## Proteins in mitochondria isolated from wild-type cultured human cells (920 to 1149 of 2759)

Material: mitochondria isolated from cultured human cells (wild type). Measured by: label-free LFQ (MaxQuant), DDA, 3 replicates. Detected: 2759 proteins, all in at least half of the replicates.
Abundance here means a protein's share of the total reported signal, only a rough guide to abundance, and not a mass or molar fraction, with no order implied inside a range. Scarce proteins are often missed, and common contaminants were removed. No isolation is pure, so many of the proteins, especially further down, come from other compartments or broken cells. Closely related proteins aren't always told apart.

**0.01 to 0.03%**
symbol,accession,name,known location
AAAS,Q9NRG9,Aladin,nucleus and nuclear pore complex
ABCE1,P61221,ATP-binding cassette sub-family E member 1,cytoplasm and mitochondrion
ABCF1,Q8NE71,ATP-binding cassette sub-family F member 1,cytoplasm and nucleus
ACSL1,P33121,Long-chain-fatty-acid--CoA ligase 1,mitochondrion and peroxisome
ACTL6A,O96019,Actin-like protein 6A,nucleus
ACTR2,P61160,Actin-related protein 2,cytoplasm and cytoskeleton
ADAM10,O14672,Disintegrin and metalloproteinase domain-containing protein 10,cell membrane and Golgi
ADSL,P30566,Adenylosuccinate lyase,
AHCY,P23526,Adenosylhomocysteinase,cytoplasm and melanosome
ALDH6A1,Q02252,"Methylmalonate-semialdehyde/malonate-semialdehyde dehydrogenase [acylating], mitochondrial",mitochondrion
ALG5,Q9Y673,Dolichyl-phosphate beta-glucosyltransferase,endoplasmic reticulum
APP,P05067,Amyloid-beta precursor protein,cell membrane and membrane
ASAH1,Q13510,Acid ceramidase,lysosome and secreted
ASNS,P08243,Asparagine synthetase [glutamine-hydrolyzing],
ASPH,Q12797,Aspartyl/asparaginyl beta-hydroxylase,endoplasmic reticulum and sarcoplasmic reticulum membrane
ATP6V1B2,P21281,"V-type proton ATPase subunit B, brain isoform",apical cell membrane and melanosome
BCKDHB,P21953,"2-oxoisovalerate dehydrogenase subunit beta, mitochondrial",mitochondrion
BCL2L13,Q9BXK5,Bcl-2-like protein 13,mitochondrion and nucleus
BCLAF1,Q9NYF8,Bcl-2-associated transcription factor 1,cytoplasm and nucleus
BPHL,Q86WA6,Serine hydrolase BPHL,mitochondrion
BRD3,Q15059,Bromodomain-containing protein 3,nucleus and chromosome
BTAF1,O14981,TATA-binding protein-associated factor 172,nucleus
BUB3,O43684,Mitotic checkpoint protein BUB3,nucleus and chromosome
CAD,P27708,Multifunctional protein CAD,cytoplasm and nucleus
CAPZB,P47756,F-actin-capping protein subunit beta,cytoplasm and cytoskeleton
CBX3,Q13185,Chromobox protein homolog 3,nucleus
CDH2,P19022,Cadherin-2,cell membrane and sarcolemma
CDK5RAP3,Q96JB5,CDK5 regulatory subunit-associated protein 3,endoplasmic reticulum and cytoplasm
CERS2,Q96G23,Ceramide synthase 2,endoplasmic reticulum
CHCHD2/CHCHD2P9,Q9Y6H1,Coiled-coil-helix-coiled-coil-helix domain-containing protein 2,nucleus and mitochondrion
CHID1,Q9BWS9,Chitinase domain-containing protein 1,secreted and lysosome
CLINT1,Q14677,Clathrin interactor 1,cytoplasm and perinuclear region
CLPTM1,O96005,Putative lipid scramblase CLPTM1,membrane
COQ9,O75208,"Ubiquinone biosynthesis protein COQ9, mitochondrial",mitochondrion
COX15,Q7KZN9,Heme A synthase COX15,mitochondrion
CSDE1,O75534,Cold shock domain-containing protein E1,cytoplasm and stress granule
CSK,P41240,Tyrosine-protein kinase CSK,cytoplasm and cell membrane
CTSZ,Q9UBR2,Cathepsin Z,lysosome
CYP51A1,Q16850,Lanosterol 14-alpha demethylase,endoplasmic reticulum and microsome membrane
DAD1,P61803,Dolichyl-diphosphooligosaccharide--protein glycosyltransferase subunit DAD1,endoplasmic reticulum
DBT,P11182,"Lipoamide acyltransferase component of branched-chain alpha-keto acid dehydrogenase complex, mitochondrial",mitochondrion
DCTN2,Q13561,Dynactin subunit 2,cytoplasm and cytoskeleton
DCXR,Q7Z4W1,L-xylulose reductase,membrane
DDB1,Q16531,DNA damage-binding protein 1,cytoplasm and nucleus
DEK,P35659,Protein DEK,nucleus
DHCR7,Q9UBM7,7-dehydrocholesterol reductase,endoplasmic reticulum
DHODH,Q02127,"Dihydroorotate dehydrogenase (quinone), mitochondrial",mitochondrion
DHTKD1,Q96HY7,2-oxoadipate dehydrogenase complex component E1,mitochondrion
DLG1,Q12959,Disks large homolog 1,cell membrane and basolateral cell membrane
DNAJA1,P31689,DnaJ homolog subfamily A member 1,membrane and cytoplasm
DNAJC19,Q96DA6,Mitochondrial import inner membrane translocase subunit TIM14,mitochondrion
DNAJC9,Q8WXX5,DnaJ homolog subfamily C member 9,nucleus and cytoplasm
DPM1,O60762,Dolichol-phosphate mannosyltransferase subunit 1,endoplasmic reticulum
DPYSL2,Q16555,Dihydropyrimidinase-related protein 2,cytoplasm and cytosol
EBP,Q15125,"3-beta-hydroxysteroid-Delta(8),Delta(7)-isomerase",endoplasmic reticulum and nucleus
EHD1,Q9H4M9,EH domain-containing protein 1,recycling endosome membrane and early endosome membrane
EHD4,Q9H223,EH domain-containing protein 4,early endosome membrane and recycling endosome membrane
EIF1/EIF1B,P41567,Eukaryotic translation initiation factor 1,cytoplasm
EIF2S3/EIF2S3B,P41091,Eukaryotic translation initiation factor 2 subunit 3,cytoplasm and cytosol
EIF3A,Q14152,Eukaryotic translation initiation factor 3 subunit A,cytoplasm
EIF3B,P55884,Eukaryotic translation initiation factor 3 subunit B,cytoplasm and stress granule
EIF3CL/EIF3C,B5ME19,Eukaryotic translation initiation factor 3 subunit C-like protein,cytoplasm
EPCAM,P16422,Epithelial cell adhesion molecule,lateral cell membrane and cell junction
EPHA2,P29317,Ephrin type-A receptor 2,cell membrane and cell projection
ERAL1,O75616,"GTPase Era, mitochondrial",mitochondrion
ESYT2,A0FGR8,Extended synaptotagmin-2,cell membrane and endoplasmic reticulum
EXD2,Q9NVH0,Exonuclease 3'-5' domain-containing protein 2,mitochondrion and nucleus
FARSB,Q9NSD9,Phenylalanine--tRNA ligase beta subunit,cytoplasm
FDX1,P10109,"Adrenodoxin, mitochondrial",mitochondrion
FIS1,Q9Y3D6,Mitochondrial fission 1 protein,mitochondrion and peroxisome
FKBP10,Q96AY3,Peptidyl-prolyl cis-trans isomerase FKBP10,endoplasmic reticulum
FSCN1,Q16658,Fascin,cytoplasm and cytosol
FUBP3,Q96I24,Far upstream element-binding protein 3,nucleus
FXN,Q16595,"Frataxin, mitochondrial",mitochondrion and cytoplasm
GAA,P10253,Lysosomal alpha-glucosidase,lysosome
GADD45GIP1,Q8TAE8,Large ribosomal subunit protein mL64,mitochondrion and nucleus
GCDH,Q92947,"Glutaryl-CoA dehydrogenase, mitochondrial",mitochondrion
GLG1,Q92896,Golgi apparatus protein 1,Golgi and cytoplasm
GLO1,Q04760,Lactoylglutathione lyase,
GNAI3,P08754,Guanine nucleotide-binding protein G(i) subunit alpha-3,cytoplasm and cell membrane
GNG12,Q9UBI6,Guanine nucleotide-binding protein G(I)/G(S)/G(O) subunit gamma-12,cell membrane
GNS,P15586,N-acetylglucosamine-6-sulfatase,lysosome
GRAMD1A,Q96CP6,Protein Aster-A,endoplasmic reticulum and cell membrane
GSTK1,Q9Y2Q3,Glutathione S-transferase kappa 1,peroxisome
GTPBP10,A4D1E9,GTP-binding protein 10,nucleus and nucleolus
HAX1,O00165,HCLS1-associated protein X-1,mitochondrion and endoplasmic reticulum
HCCS,P53701,Holocytochrome c-type synthase,mitochondrion and membrane
HMOX2,P30519,Heme oxygenase 2,microsome membrane and endoplasmic reticulum
IBA57,Q5T440,"Iron-sulfur cluster assembly factor IBA57, mitochondrial",mitochondrion
JPT2,Q9H910,Jupiter microtubule associated homolog 2,cytoplasm and nucleus
KIF11,P52732,Kinesin-like protein KIF11,cytoplasm and cytoskeleton
KLC1,Q07866,Kinesin light chain 1,cell projection and growth cone
LAMB1,P07942,Laminin subunit beta-1,secreted and extracellular space
LARP1,Q6PKG0,La-related protein 1,cytoplasm and cytoplasmic granule
LGALS3,P17931,Galectin-3,cytoplasm and nucleus
LIMA1,Q9UHB6,LIM domain and actin-binding protein 1,cytoplasm and cell junction
LPCAT1,Q8NF37,Lysophosphatidylcholine acyltransferase 1,endoplasmic reticulum and Golgi
LRPAP1,P30533,Alpha-2-macroglobulin receptor-associated protein,rough endoplasmic reticulum lumen and endoplasmic reticulum
LSS,P48449,Lanosterol synthase,endoplasmic reticulum
LYN,P07948,Tyrosine-protein kinase Lyn,cell membrane and nucleus
LYPLA1,O75608,Acyl-protein thioesterase 1,cytoplasm and cell membrane
LYPLA2,O95372,Acyl-protein thioesterase 2,cytoplasm
MARCKSL1,P49006,MARCKS-related protein,cytoplasm and cytoskeleton
MAZ,P56270,Myc-associated zinc finger protein,nucleus
MCM5,P33992,DNA replication licensing factor MCM5,nucleus and chromosome
MCM6,Q14566,DNA replication licensing factor MCM6,nucleus and chromosome
MCM7,P33993,DNA replication licensing factor MCM7,nucleus and chromosome
MCU,Q8NE86,"Calcium uniporter protein, mitochondrial",mitochondrion
MFN2,O95140,Mitofusin-2,mitochondrion
MGME1,Q9BQP7,Mitochondrial genome maintenance exonuclease 1,mitochondrion
MGST3,O14880,"Glutathione S-transferase 3, mitochondrial",mitochondrion
MICU2,Q8IYU8,"Calcium uptake protein 2, mitochondrial",mitochondrion
MPC2,O95563,Mitochondrial pyruvate carrier 2,mitochondrion
MPDU1,O75352,Mannose-P-dolichol utilization defect 1 protein,membrane
MPST,P25325,3-mercaptopyruvate sulfurtransferase,cytoplasm and mitochondrion
MRM3,Q9HC36,"rRNA methyltransferase 3, mitochondrial",mitochondrion
MRPL18,Q9H0U6,Large ribosomal subunit protein uL18m,mitochondrion
MRPL23,Q16540,Large ribosomal subunit protein uL23m,mitochondrion
MRPS10,P82664,Small ribosomal subunit protein uS10m,mitochondrion
MRPS17,Q9Y2R5,Small ribosomal subunit protein uS17m,mitochondrion
MRPS18A,Q9NVS2,Large ribosomal subunit protein mL66,mitochondrion
MRPS26,Q9BYN8,Small ribosomal subunit protein mS26,mitochondrion
MRPS6,P82932,Small ribosomal subunit protein bS6m,mitochondrion
MSH2,P43246,DNA mismatch repair protein Msh2,nucleus and chromosome
MTA1,Q13330,Metastasis-associated protein MTA1,nucleus and cytoplasm
MTA2,O94776,Metastasis-associated protein MTA2,nucleus
NCLN,Q969V3,BOS complex subunit NCLN,endoplasmic reticulum
NCSTN,Q92542,Nicastrin,membrane and cytoplasmic vesicle membrane
NDUFA2,O43678,NADH dehydrogenase [ubiquinone] 1 alpha subcomplex subunit 2,mitochondrion
NDUFAF1,Q9Y375,"Complex I intermediate-associated protein 30, mitochondrial",mitochondrion
NDUFAF3,Q9BU61,NADH dehydrogenase [ubiquinone] 1 alpha subcomplex assembly factor 3,nucleus and mitochondrion
NDUFB1,O75438,NADH dehydrogenase [ubiquinone] 1 beta subcomplex subunit 1,mitochondrion
NDUFB9,Q9Y6M9,NADH dehydrogenase [ubiquinone] 1 beta subcomplex subunit 9,mitochondrion
NDUFS7,O75251,"NADH dehydrogenase [ubiquinone] iron-sulfur protein 7, mitochondrial",mitochondrion
NFU1,Q9UMS0,"NFU1 iron-sulfur cluster scaffold homolog, mitochondrial",mitochondrion and cytoplasm
NIPSNAP3A,Q9UFN0,Protein NipSnap homolog 3A,cytoplasm and cytosol
NOP56,O00567,Nucleolar protein 56,nucleus and nucleolus
NPEPPS,P55786,Puromycin-sensitive aminopeptidase,cytoplasm and cytosol
NPTN,Q9Y639,Neuroplastin,cell membrane and postsynaptic density
NSUN2,Q08J23,RNA cytosine C(5)-methyltransferase NSUN2,nucleus and nucleolus
NT5C3A,Q9H0P0,Cytosolic 5'-nucleotidase 3A,cytoplasm and endoplasmic reticulum
NUCB2,P80303,Nucleobindin-2,Golgi and membrane
NUP133,Q8WUM0,Nuclear pore complex protein Nup133,nucleus and nuclear pore complex
NUP62,P37198,Nuclear pore glycoprotein p62,nucleus and nuclear pore complex
OSBP,P22059,Oxysterol-binding protein 1,cytoplasm and cytosol
OSBPL8,Q9BZF1,Oxysterol-binding protein-related protein 8,endoplasmic reticulum and nucleus
PCK2,Q16822,"Phosphoenolpyruvate carboxykinase [GTP], mitochondrial",mitochondrion
PCM1,Q15154,Pericentriolar material 1 protein,cytoplasm and cytoskeleton
PDE12,Q6L8Q7,"2',5'-phosphodiesterase 12",mitochondrion
PGRMC2,O15173,Membrane-associated progesterone receptor component 2,membrane and nucleus
PHIP,Q8WWQ0,PH-interacting protein,nucleus
PICALM,Q13492,Phosphatidylinositol-binding clathrin assembly protein,cell membrane and membrane
PIN4,Q9Y237,Peptidyl-prolyl cis-trans isomerase NIMA-interacting 4,nucleus and nucleolus
PKP2,Q99959,Plakophilin-2,nucleus and cell junction
PNN,Q9H307,Pinin,nucleus and cell junction
POLG,P54098,DNA polymerase subunit gamma-1,mitochondrion
PRPS1,P60891,Ribose-phosphate pyrophosphokinase 1,
PSMA5,P28066,Proteasome subunit alpha type-5,cytoplasm and nucleus
PTGFRN,Q9P2B2,Prostaglandin F2 receptor negative regulator,endoplasmic reticulum and Golgi
PTPN1,P18031,Tyrosine-protein phosphatase non-receptor type 1,endoplasmic reticulum
PTPRF,P10586,Receptor-type tyrosine-protein phosphatase F,membrane
QSOX2,Q6ZRP7,Sulfhydryl oxidase 2,membrane and secreted
RAB18,Q9NP72,Ras-related protein Rab-18,endoplasmic reticulum and Golgi
RAB6A/RAB6B,P20340,Ras-related protein Rab-6A,Golgi and cytoplasmic vesicle
RAB8A,P61006,Ras-related protein Rab-8A,cell membrane and Golgi
RAB9A,P51151,Ras-related protein Rab-9A,cell membrane and endoplasmic reticulum
RAI14,Q9P0K7,Ankycorbin,cytoplasm and cytoskeleton
RAP2C,Q9Y3L5,Ras-related protein Rap-2c,cytoplasm and recycling endosome membrane
RARS1,P54136,"Arginine--tRNA ligase, cytoplasmic",cytoplasm and cytosol
RBM39,Q14498,RNA-binding protein 39,nucleus
RDH11,Q8TC12,Retinol dehydrogenase 11,endoplasmic reticulum
REEP5,Q00765,Receptor expression-enhancing protein 5,endoplasmic reticulum and sarcoplasmic reticulum membrane
RHOG,P84095,Rho-related GTP-binding protein RhoG,cell membrane
RHOT1,Q8IXI2,Mitochondrial Rho GTPase 1,mitochondrion
RIDA,P52758,2-iminobutanoate/2-iminopropanoate deaminase,cytoplasm and nucleus
RIF1,Q5UIP0,Telomere-associated protein RIF1,nucleus and chromosome
RPS15,P62841,Small ribosomal subunit protein uS19,cytoplasm
RPS15A,P62244,Small ribosomal subunit protein uS8,cytoplasm and nucleus
RPS16,P62249,Small ribosomal subunit protein uS9,cytoplasm and nucleus
RPS20,P60866,Small ribosomal subunit protein uS10,cytoplasm
RPS21,P63220,Small ribosomal subunit protein eS21,cytoplasm and cytosol
RPS27,P42677,Small ribosomal subunit protein eS27,cytoplasm and nucleus
RTCB,Q9Y3I0,RNA-splicing ligase RtcB homolog,nucleus and cytoplasm
RTRAF,Q9Y224,"RNA transcription, translation and transport factor protein",nucleus and cytoplasm
RUVBL2,Q9Y230,RuvB-like 2,nucleus and nucleoplasm
S100A10,P60903,Protein S100-A10,
SCARB2,Q14108,Lysosome membrane protein 2,lysosome
SDCBP,O00560,Syntenin-1,cell junction and focal adhesion
SDF4,Q9BRK5,45 kDa calcium-binding protein,Golgi and cytoplasm
SEC24C,P53992,Protein transport protein Sec24C,cytoplasmic vesicle and copii-coated vesicle membrane
SEC61A1,P61619,Protein transport protein Sec61 subunit alpha isoform 1,endoplasmic reticulum
SEPTIN11,Q9NVA2,Septin-11,cytoplasm and cytoskeleton
SEPTIN9,Q9UHD8,Septin-9,cytoplasm and cytoskeleton
SF3B5,Q9BWJ5,Splicing factor 3B subunit 5,nucleus
SLC35A4,L0R6Q1,SLC35A4 upstream open reading frame protein,mitochondrion
SMC4,Q9NTJ3,Structural maintenance of chromosomes protein 4,nucleus and cytoplasm
SMCHD1,A6NHR9,Structural maintenance of chromosomes flexible hinge domain-containing protein 1,chromosome
SMU1,Q2TAY7,WD40 repeat-containing protein SMU1,cytoplasm and nucleus
SNRPC,P09234,U1 small nuclear ribonucleoprotein C,nucleus
SNRPD3,P62318,Small nuclear ribonucleoprotein Sm D3,cytoplasm and cytosol
SNU13,P55769,NHP2-like protein 1,nucleus and nucleolus
SNW1,Q13573,SNW domain-containing protein 1,nucleus
SPCS2,Q15005,Signal peptidase complex subunit 2,endoplasmic reticulum
SPTBN2,O15020,"Spectrin beta chain, non-erythrocytic 2",cytoplasm and cytoskeleton
STIP1,P31948,Stress-induced-phosphoprotein 1,cytoplasm and nucleus
SYNJ2BP,P57105,Synaptojanin-2-binding protein,mitochondrion
TAMM41,Q96BW9,"Phosphatidate cytidylyltransferase, mitochondrial",mitochondrion
TARS1,P26639,"Threonine--tRNA ligase 1, cytoplasmic",cytoplasm
TCOF1,Q13428,Treacle protein,nucleus and nucleolus
THNSL1,Q8IYQ7,Threonine synthase-like 1,
TIAL1,Q01085,Nucleolysin TIAR,nucleus and cytoplasm
TIMM23/TIMM23B,O14925,Mitochondrial import inner membrane translocase subunit Tim23,mitochondrion
TMED10,P49755,Transmembrane emp24 domain-containing protein 10,endoplasmic reticulum and Golgi
TMED2,Q15363,Transmembrane emp24 domain-containing protein 2,cytoplasmic vesicle membrane and cytoplasmic vesicle
TMEM126A,Q9H061,Transmembrane protein 126A,mitochondrion
TMEM205,Q6UW68,Transmembrane protein 205,membrane
TMEM214,Q6NUQ4,Transmembrane protein 214,endoplasmic reticulum
TMEM33,P57088,Transmembrane protein 33,endoplasmic reticulum and melanosome
TPR,P12270,Nucleoprotein TPR,nucleus and nuclear pore complex
TPT1,P13693,Translationally-controlled tumor protein,cytoplasm
TTC19,Q6DKK2,"Tetratricopeptide repeat protein 19, mitochondrial",mitochondrion
TUBG1/TUBG2,P23258,Tubulin gamma-1 chain,cytoplasm and cytoskeleton
UBE2D2/UBE2D3/UBE2D4/…,P62837,Ubiquitin-conjugating enzyme E2 D2,
UBE2M,P61081,NEDD8-conjugating enzyme Ubc12,
UBTF,P17480,Nucleolar transcription factor 1,nucleus and nucleolus
UQCC1,Q9NVA1,Ubiquinol-cytochrome c reductase complex assembly factor 1,mitochondrion and cytoplasmic vesicle
UQCR10,Q9UDW1,Cytochrome b-c1 complex subunit 9,mitochondrion
UQCRH,P07919,"Cytochrome b-c1 complex subunit 6, mitochondrial",mitochondrion
XRCC1,P18887,DNA repair protein XRCC1,nucleus and chromosome
ZFR,Q96KR1,Zinc finger RNA-binding protein,nucleus and cytoplasm